**TG 12:0_18:2_18:3**

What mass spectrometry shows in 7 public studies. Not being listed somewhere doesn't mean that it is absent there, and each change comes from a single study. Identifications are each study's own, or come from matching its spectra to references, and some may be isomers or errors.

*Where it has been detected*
bone (Homo sapiens); 1 study
white adipose tissue (Homo sapiens); 1 study
adrenal gland (Mus musculus); 1 study
ear skin (Mus musculus); 1 study
white adipose tissue (Mus musculus); 1 study
adipose tissue (Mus musculus); 1 study
blood plasma (Mus musculus); 1 study
lung (Mus musculus); 1 study
perigonadal white adipose tissue (Mus musculus); 1 study

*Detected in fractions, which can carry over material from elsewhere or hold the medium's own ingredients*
heart, mitochondria (Mus musculus); 1 study

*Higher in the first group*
perigonadal white adipose tissue of adult mice | adipocyte-specific ATGL knockout vs control | 1.5× (n=4)